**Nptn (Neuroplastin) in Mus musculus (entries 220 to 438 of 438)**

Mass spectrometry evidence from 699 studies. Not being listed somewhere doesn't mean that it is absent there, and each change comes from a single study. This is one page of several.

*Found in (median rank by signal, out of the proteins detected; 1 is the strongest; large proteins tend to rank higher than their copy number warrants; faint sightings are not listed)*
  CD4+ T cells — no. 2900 of 6600 (6 studies, 2600 to 3800)
  pancreas — no. 3100 of 7400 (2 studies, 2700 to 3500)
  right atrium — no. 2700 of 5500 (2 studies, 1900 to 3400)
  cardiac outflow tract — no. 2900 of 6200 (1 study)
  ML-1 cells — no. 3100 of 7000 (1 study)
  testis — no. 2800 of 5900 (7 studies, 2100 to 4000)
  peritoneal mast cells — no. 2500 of 4700 (1 study)
  embryo — no. 2700 of 5400 (2 studies, 1900 to 3500)
  LM3 cells — no. 2800 of 5800 (1 study)
  Th2 cells — no. 3200 of 7200 (2 studies, 3000 to 3500)
  bEnd.3 cells — no. 2800 of 5300 (2 studies, 2000 to 3600)
  bone marrow pro/pre-B cells — no. 2500 of 4200 (1 study)
  gastruloids — no. 2700 of 5000 (1 study)
  colon epithelium (Mus musculus with Citrobacter rodentium) — no. 3100 of 6300 (1 study)
  spinal cord macrophages — no. 3600 of 8400 (1 study)
  MH22a cells — no. 3100 of 6300 (1 study)
  spermatogonia — no. 3400 of 7300 (1 study)
  lung neutrophils — no. 2400 of 3800 (1 study)
  neuroblastoma tumor — no. 3700 of 8200 (2 studies, 3300 to 4000)
  head — no. 3100 of 5800 (1 study)
  skin fibroblasts — no. 3000 of 5400 (1 study)
  bone marrow neutrophils — no. 2700 of 4100 (2 studies, 2600 to 2800)
  blood myeloid cells — no. 3300 of 6000 (1 study)
  B cells — no. 3000 of 4700 (2 studies, 1900 to 4000)
  posterior presomitic mesoderm — no. 3700 of 7400 (1 study)
  E0771 cells — no. 3300 of 6000 (1 study)
  retinal progenitor cells — no. 3000 of 4700 (1 study)
  activated splenocytes — no. 3100 of 5000 (1 study)
  anterior presomitic mesoderm — no. 3800 of 7500 (1 study)
  preMegE bone marrow progenitors — no. 2900 of 4200 (1 study)
  spermatocytes — no. 3800 of 7000 (1 study)
  embryo head — no. 3900 of 7400 (1 study)
  LLC cells — no. 3400 of 5500 (1 study)
  Th17 cells — no. 3600 of 6000 (1 study)
  somites — no. 4100 of 7500 (1 study)
  lymph node T cells — no. 4000 of 7000 (1 study)
  blood progenitor cells — no. 4500 of 8300 (1 study)
  activated B cells — no. 4400 of 7800 (2 studies, 4100 to 4800)
  CGR8 cells — no. 4100 of 6000 (1 study)
  lung fibroblasts — no. 4500 of 7100 (1 study)
  pluripotent stem cells — no. 4700 of 7000 (1 study)

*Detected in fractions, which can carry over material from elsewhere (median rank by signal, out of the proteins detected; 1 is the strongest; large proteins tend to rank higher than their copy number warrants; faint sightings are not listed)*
  brain, extracellular vesicles — no. 17 of 1700 (4 studies, 8 to 110)
  hippocampus, synaptic membranes — no. 25 of 2900 (1 study)
  M1 myeloid leukemia cells, cell surface — no. 15 of 800 (1 study)
  prefrontal cortex, synaptic membranes — no. 43 of 3100 (1 study)
  embryonic fibroblasts, cell surface — no. 19 of 570 (1 study)
  cerebellum, synaptic membranes — no. 49 of 3000 (1 study)
  striatum, extracellular vesicles — no. 27 of 790 (1 study)
  striatum synaptosomes, synaptosomes — no. 65 of 2500 (1 study)
  hippocampus, autophagic vesicles — no. 62 of 1800 (1 study)
  hippocampus, P2 membrane fraction — no. 90 of 2900 (1 study)
  brain, synaptoneurosomes — no. 110 of 4300 (1 study)
  cerebral cortex, synaptosomes — no. 150 of 6400 (2 studies, 140 to 170)
  hippocampus, synaptosomes — no. 120 of 3900 (6 studies, 74 to 380)
  brain, membranes — no. 140 of 3900 (3 studies, 100 to 140)
  cerebral cortex, synaptoneurosomes — no. 160 of 5500 (2 studies, 120 to 210)
  cortical neurons, membranes — no. 100 of 1900 (1 study)
  striatum, synaptic membranes — no. 120 of 2700 (2 studies, 110 to 130)
  cerebral cortex, synaptic membranes — no. 79 of 1100 (1 study)
  E0771 LM2 cells, plasma membrane — no. 150 of 3300 (1 study)
  induced regulatory T cells, cell surface — no. 150 of 2400 (1 study)
  bone marrow-derived macrophages, phagosomes — no. 140 of 2100 (1 study)
  embryonic stem cells, cell surface — no. 100 of 1000 (1 study)
  retina, membranes — no. 170 of 2600 (2 studies, 160 to 180)
  forebrain, integral membranes — no. 150 of 1900 (1 study)
  cerebellar neurons, axons — no. 110 of 1100 (1 study)
  cerebral cortex, cytosol — no. 310 of 8200 (1 study)
  synaptosomes — no. 170 of 2300 (2 studies, 150 to 180)
  striatum, synaptosomes — no. 320 of 7800 (1 study)
  GT1-7 cells, mitochondria — no. 220 of 3400 (1 study)
  MH-S cells, extracellular vesicles — no. 250 of 4300 (1 study)
  hippocampus, FACS-sorted mossy fiber synaptosomes — no. 200 of 2400 (1 study)
  cortical neurons, axons — no. 140 of 1100 (1 study)
  testis, extracellular vesicles — no. 94 of 500 (1 study)
  brain, RNA-bound proteins (XRNAX) — no. 110 of 670 (1 study)
  brain, mitochondria — no. 220 of 2400 (3 studies, 220 to 290)
  brain and spinal cord, myelin — no. 310 of 4400 (1 study)
  inferior colliculus, synaptosome-enriched P2 fraction — no. 320 of 4700 (1 study)
  brain, myelin — no. 160 of 1100 (2 studies, 160 to 170)
  hepatic stellate cells, membranes — no. 320 of 3900 (1 study)
  brain, synaptic vesicles — no. 300 of 3100 (1 study)
  GT1-7 cells, light organelle pellet — no. 330 of 3500 (1 study)
  pancreatic cancer cells, cell surface — no. 140 of 590 (1 study)
  hippocampus, cytosol — no. 510 of 7800 (1 study)
  cortical neuron neurites, neurites — no. 440 of 4500 (1 study)
  cortical neuron soma, soma — no. 500 of 5800 (1 study)
  frontal cortex, synaptosomes — no. 390 of 3100 (1 study)
  lung, extracellular vesicles — no. 380 of 2600 (1 study)
  brain, synaptosomes — no. 310 of 1800 (1 study)
  adipocytes, extracellular vesicles — no. 310 of 1800 (1 study)
  T-cell blasts, T-cell immunological synaptosomes — no. 460 of 3300 (1 study)
  9091 pancreatic cancer cells, culture medium — no. 440 of 2700 (1 study)
  dermal microvascular endothelial cells, extracellular vesicles — no. 480 of 3300 (1 study)
  cerebral cortex, synaptic fraction — no. 380 of 1700 (1 study)
  bone marrow, membranes — no. 860 of 8500 (1 study)
  gonadal white adipocytes, culture medium — no. 820 of 6900 (1 study)
  dental epithelium, nucleus — no. 470 of 2000 (1 study)
  brain endothelial cells, extracellular vesicles — no. 740 of 4900 (1 study)
  8661 pancreatic cancer cells, culture medium — no. 560 of 2600 (1 study)
  MC3T3-E1 cells, matrix vesicles — no. 440 of 1600 (1 study)
  cytotoxic T cells, extracellular vesicles — no. 440 of 1500 (1 study)
  T-cell blasts, exosomes — no. 630 of 3100 (1 study)
  heart, mitochondria — no. 530 of 2000 (1 study)
  RAW264.7 cells, phagosomes — no. 650 of 2800 (1 study)
  tail tendon, soluble fraction — no. 660 of 2600 (1 study)
  retina outer nuclear layer, outer nuclear layer — no. 740 of 3200 (1 study)
  brain microvessels, microvascular fragments — no. 1300 of 9100 (1 study)
  iKras PDAC cells, RNA-bound proteins (OOPS interface) — no. 650 of 2200 (1 study)
  small intestinal epithelial cells, membranes — no. 1100 of 6400 (1 study)
  C2C12 cells, cytoplasm — no. 1200 of 6900 (1 study)
  mesothelial cells, membranes — no. 1100 of 6000 (1 study)
  J774 macrophages, light membranes — no. 810 of 3100 (1 study)
  liver, mitochondria — no. 760 of 2700 (1 study)
  lung, nuclear extract — no. 1400 of 7400 (1 study)
  kidney, nuclear extract — no. 1800 of 7200 (1 study)

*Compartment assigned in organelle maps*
  plasma membrane — cortical neurons, kidney, liver, E14TG2a cells

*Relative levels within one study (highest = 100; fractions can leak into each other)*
  brain 100, liver 16, kidney 16
  intestinal smooth muscle 100, intestinal villus 29, intestinal crypt (Paneth cell-enriched) 20
  lung 100, kidney 16, thymus 2, spleen 1
  brain 100, kidney 13, liver 12
  brain 100, gonadal adipose tissue 25, subcutaneous white adipose tissue 23, stomach 18, down to small intestine 4
  dorsal spinal cord 100, sciatic nerve 16, dorsal root ganglion 15, paw skin 6
  fractions of neural stem cells: nucleus 100, whole 69, cytosol 37
  frontal cortex 100, hippocampus 75, striatum 57, olfactory bulb 56, down to tectum 37
  fractions of 4T1 cells: motile vesicles 100, 2800 g pellet 19, large extracellular vesicles 14, blebbisomes 12, down to small extracellular vesicles 6

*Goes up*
  conditioned medium of lethally irradiated mouse 3T3-J2 fibroblast feeder cells; low-quality vs standard-quality feeder layer, medium at 16 h: 1.9× (n=3)
  primary B cells from mouse lymph nodes; activated vs naive: 3.1× (n=3)
  CD19+ B cells sorted from lymph nodes of adult C57BL/6 mice; LPS and IL-4 (24 h) vs naive: 1.6× (n=3)
  B cells purified from lymph nodes of adult C57BL/6 mice; anti-CD40 (40 h) vs naive: 2.2× (n=3)
  B cells purified from lymph nodes of adult C57BL/6 mice; anti-CD40 + IL-4 (40 h) vs naive: 2.9× (n=3)
  B cells purified from lymph nodes of adult C57BL/6 mice; anti-IgM (40 h) vs naive: 3.2× (n=3)
  B cells purified from lymph nodes of adult C57BL/6 mice; anti-IgM + anti-CD40 (40 h) vs naive: 2.7× (n=3); this study has 2 more such comparisons
  brain of C57BL/6J mice; 4 weeks vs 1 week of age: 3.3× (n=9)
  primary CD4+ T cells from mice transduced with an empty vector; CD3/CD28 activation for 48 h vs non-stimulated, empty vector: 1.5× (n=4)
  cultured primary cortical neurons from mouse embryos (DIV7); glutamate (240 min) vs untreated: 2.1× (n=3)
  mouse embryonic fibroblasts and early iPSC colonies during reprogramming with Yamanaka factors; CYLD-deficient vs wild-type, day 3 of reprogramming: 2× (n=3)
  mouse embryonic fibroblasts and early iPSC colonies during reprogramming with Yamanaka factors; CYLD-deficient vs wild-type, day 4 of reprogramming: 1.6× (n=3)
  cultured early preimplantation embryos of mice; cycloheximide (12 h) vs untreated (12 h): 1.8× (n=2)
  conditioned Opti-MEM medium (secretome) of doxycycline-induced Cas9 mouse embryonic fibroblasts; Dmxl1 and Dmxl2 double knockout vs control sgRNA: 2.9× (n=5)
  NP-40 soluble fraction of left ventricles of 14-17 week old mice; Rbm20 R636Q knock-in vs wild type: 1.5× (n=6)
  inguinal white adipose tissue of adult male C57BL/6J mice; high-fat diet-induced obesity vs chow-fed control: 1.7× (n=5)
  kidney of adult mice; unilateral ureteral obstruction vs sham operation: 1.8× (n=5)
  mitochondria isolated from liver of adult C3H/HeJ mice; DEN-induced tumor vs nontumor tissue of DEN-treated mice: 1.6× (n=9)
  cultured primary mouse mast cells; IgE and IL-4 vs untreated: 1.5× (n=4)
  matrix vesicles isolated from extracellular matrix of MC3T3-E1 mouse osteoblast cultures; day 21 vs day 7 of osteogenic differentiation: 1.4× (n=3)
  mouse embryonic fibroblast (MEF) cells; osmotic stress (sucrose 450 mosm/L, 24 h) vs control medium, both mock transfected: 1.7× (n=5)
  mouse embryonic fibroblast (MEF) cells; osmotic stress (sucrose 450 mosm/L, 24 h) vs control medium, both Bpgm knockdown: 1.5× (n=5)
  neocortex lysate of CD-1 mice; E15.5 vs E14: 3.1× (n=3)
  neocortex lysate of CD-1 mice; P0 vs E17: 2.2× (n=3)
  polysome fraction from neocortex of CD-1 mice; E17 vs E15.5: 2× (n=3)
  mouse NIH-3T3 fibroblasts; valinomycin with oleic acid vs valinomycin alone: 2.4× (n=3)
  microvesicles isolated from culture medium of mouse RAW 264.7 macrophages; Mycobacterium abscessus infection vs uninfected: 1.6× (n=3)
  sorted male germ cells from mouse testis; round spermatids vs late diplotene spermatocytes: 2.4× (n=3)
  sorted male germ cells from mouse testis; zygotene vs leptotene spermatocytes: 2× (n=3)
  testes of adult mice; Mov10l1 conditional knockout vs littermate control: 1.9× (n=5)

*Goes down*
  secreted proteins in concentrated culture supernatant of mouse 9091 pancreatic cancer cells; trametinib plus nintedanib (3 days) vs untreated: 3.3× (n=3)
  secreted proteins in concentrated culture supernatant of mouse 9091 pancreatic cancer cells; trametinib plus nintedanib (7 days) vs untreated: 2.6× (n=3)
  adipocyte-derived extracellular vesicles from epididymal white adipose tissue of male C57BL/6J mice, isolated by ultracentrifugation; obese vs lean mice, ultracentrifugation-isolated AdEVs: 1.7× (n=4)
  aorta segments of adult male Apoe-/- mice; angiotensin II infusion vs saline: 1.5× (n=48)
  aorta segments of adult male Ldlr-/- mice; angiotensin II infusion vs saline: 1.7× (n=48)
  primary B cells from mouse lymph nodes, activated in culture; rapamycin vs no rapamycin, both with anti-IgM + anti-CD40 + IL-4: 2.1× (n=3)
  primary B cells from mouse lymph nodes; MYCi361 vs untreated, both activated: 1.5× (n=3)
  sorted CD45-intermediate B220-intermediate IgM-negative pro- and pre-B cell precursors from bone marrow of mice; leukemia with homozygous mutant IL7R vs control pro/pre-B cells: 1.9× (n=3)
  brain of mice; aged vs postnatal day 25: 1.8× (n=3)
  CD8+ T cells from mouse spleen expanded ex vivo; CpG ODN 1668 vs vehicle control: 1.6× (n=5)
  EpCAM+ colonic epithelial cells sorted from distal colon of C57BL/6 mice; wild-type C. rodentium-attached cells (6 dpi) vs uninfected: 1.4× (n=3)
  EpCAM+ colonic epithelial cells sorted from distal colon of C57BL/6 mice; CRM12 C. rodentium-attached cells (6 dpi) vs uninfected: 1.3× (n=3)
  mouse embryonic stem cells (E14TG2a) differentiated towards epiblast-like cells; 48 h of epiblast-like cell induction vs untreated: 2.5× (n=4)
  mouse embryonic stem cells (E14TG2a) differentiated towards epiblast-like cells; 72 h of epiblast-like cell induction vs untreated: 2.6× (n=4)
  epiblast-like cells differentiated for 48 h from mouse J1 embryonic stem cells vs naive mouse J1 embryonic stem cells cultured in 2i/LIF; epiblast-like cells (48 h differentiation) vs naive embryonic stem cells, both wild type: 2.6× (n=3)
  epididymal visceral white adipose tissue of mice; 8 weeks high-fat diet vs 8 weeks regular chow: 1.8× (n=5)
  epididymal visceral white adipose tissue of mice; 4 weeks high-fat diet then 4 weeks chow vs 8 weeks regular chow: 1.7× (n=5)
  liver of male C57BL/6 mice; NPLC0393 vs no NPLC0393, both with CCl4: 1.3× (n=3)
  liver of female Lal-/- (lysosomal acid lipase-deficient) mice; lanifibranor (30 mg/kg, 21 days) vs vehicle: 1.9× (n=4)
  allograft tumors of mouse melanoma cells grown in C57BL/6 mice; Ndufs4 knockout vs non-targeting control: 1.4× (n=4)
  mouse NIH-3T3 fibroblasts; valinomycin vs vehicle: 2× (n=3)
  conditioned medium of cultured pancreatic cancer cells derived from KPCP mouse tumors; BB94 vs DMSO: 1.5× (n=3)
  sorted male germ cells from mouse testis; early pachytene vs zygotene spermatocytes: 1.7× (n=3)
  striatum of mice; R6/2 vs non-carrier, both with astrocyte-targeted ZFP: 1.8× (n=3)
  superior mesenteric artery of 14-week-old mice; smooth muscle-specific LRP1 knockout vs wild type: 4.1× (n=4)
  triceps muscle of mice; exercise training vs sedentary: 1.5× (n=5)
  24 h urine collections from adult LRP2(fl/fl);apoE-Cre mice; proximal tubule megalin deletion vs Cre-negative control, before cardiac arrest and CPR: 3.6× (n=2)
  visceral white adipose tissue of adult male C57BL/6 mice; high-fat diet vs control diet: 2.1× (n=6)
  visceral white adipose tissue of adult male C57BL/6 mice; high-fat diet in low responders vs control diet: 2.1× (n=6)

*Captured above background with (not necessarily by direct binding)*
  primary hippocampal neurons from wild-type neonatal mice cultured to DIV12, biotinylated by antibody-guided proximity labeling; anti-IgLON5 antibody-induced IgLON5 cluster proximity labeling vs control IgG labeling: 4.5× (n=4)
  anti-HA lysosome immunoprecipitates from mouse Neuro-2a neuroblastoma cells; TMEM192-3xHA anti-HA LysoIP vs untagged background, cells expressing human APOE4: 8.6× (n=3)
  anti-inceptor immunoprecipitates from testis of adult wild-type mice vs anti-IgG isotype control immunoprecipitates from testis of adult wild-type mice; inceptor antibody IP vs isotype control IP: 3.7× (n=6)

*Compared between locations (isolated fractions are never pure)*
  extracellular vesicles from mouse 4T1 breast cancer cells; MoVes vs small EVs: 17× higher (n=3)
  extracellular vesicles from mouse 4T1 breast cancer cells; MoVes vs large EVs: 5.9× higher (n=3)
  Mus musculus brain; MDVs vs parental mitochondria, PINK1 wild-type: 3.8× lower (n=3)
  Mus musculus brain; MDVs vs parental mitochondria, PINK1 knockout: 4.5× lower (n=3)
  Mus musculus brain; pericentric heterochromatin vs whole nuclei, brain: quantified only in brain nuclei (n=3)
  Mus musculus; brain capillary fraction vs whole brain lysate: 4× lower (n=4)
  Mus musculus; isolated brain endothelial cells vs full brain tissue: 4.8× lower (n=4)
  Mus musculus; cerebellum vs frontal cortex: 2.2× lower (n=8)
  Mus musculus; dorsal spinal cord vs dorsal root ganglia: 6.8× higher (n=6)
  laser-capture microdissected regions of mouse small intestine; crypt region (Paneth cell-enriched) vs smooth muscle: 4.8× lower (n=3)
  Mus musculus; kidney vs brain: 6.2× lower (n=2)
  Mus musculus; kidney vs brain: 7.9× lower (n=2)
  Mus musculus nuclear extract; kidney vs liver, ZT4: 3.8× higher (n=3)
  Mus musculus nuclear extract; kidney vs liver, ZT7: 2.7× higher (n=3)
  Mus musculus; liver vs brain: 6.1× lower (n=2)
  Mus musculus; liver vs brain: 8.2× lower (n=2)
  Mus musculus; lung vs kidney: 5.7× higher (n=3)
  Mus musculus nuclear extract; lung vs liver, ZT7: 6.9× higher (n=3)
  Mus musculus nuclear extract; lung vs liver, ZT10: 4.7× higher (n=3)
  mouse neural stem cells; nucleus vs cytosol: 2.6× higher (n=4)
  Mus musculus; podocytes vs endothelial cells: 1.5× higher (n=5)
  Mus musculus; outer nuclear layer vs photoreceptor segments, in control mice: 2.1× higher (n=6)
  Mus musculus T-cell blasts; TIS vs parental cell lysate: 6.6× higher (n=3)
  Mus musculus T-cell blasts; exosomes vs parental cell lysate: 6× higher (n=3)
  Mus musculus T-cell blasts; TIS vs parental cell lysate: 7.1× higher (n=3)
  Mus musculus T-cell blasts; exosomes vs parental cell lysate: 9× higher (n=3)
  Mus musculus; telencephalon vs cerebellum: 1.6× higher (n=4)

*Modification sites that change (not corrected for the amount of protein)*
  S382 phosphorylation (P97300): cultured hippocampal neurons from mouse embryos (DIV21); high KCl (56 mM, 5 min) vs low KCl (5.6 mM, 5 min): 1.9× higher (n=4)
  S382 phosphorylation (P97300): hippocampus of adult male C57BL/6N mice; pilocarpine-induced status epilepticus vs mock treatment, both 4 h after, diazepam given to both: 1.9× higher (n=4)
  T380 phosphorylation (P97300): hippocampus of adult male C57BL/6N mice; pilocarpine-induced status epilepticus vs mock treatment, both 4 h after, diazepam given to both: 1.3× higher (n=4)
  T383 phosphorylation (P97300): cultured hippocampal neurons from mouse embryos (DIV21); high KCl (56 mM, 5 min) vs low KCl (5.6 mM, 5 min): 2.1× higher (n=4)
  T383 phosphorylation (P97300): hippocampus of adult male C57BL/6N mice; pilocarpine-induced status epilepticus vs mock treatment, both 4 h after, diazepam given to both: 2.2× higher (n=4)